# Bos taurus ATP6V1G2 V-type proton ATPase subunit G 2

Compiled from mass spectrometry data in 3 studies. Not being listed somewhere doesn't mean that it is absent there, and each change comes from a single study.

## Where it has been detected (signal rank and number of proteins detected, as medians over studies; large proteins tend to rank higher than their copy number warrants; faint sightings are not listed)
- cerebral cortex: no. 400 of 1200 (1 study)
- arcuate nucleus: no. 2100 of 4300 (1 study)

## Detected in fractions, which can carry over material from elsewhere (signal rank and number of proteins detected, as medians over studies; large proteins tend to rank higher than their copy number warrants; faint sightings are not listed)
- rod outer segments, membranes: no. 640 of 2900 (1 study)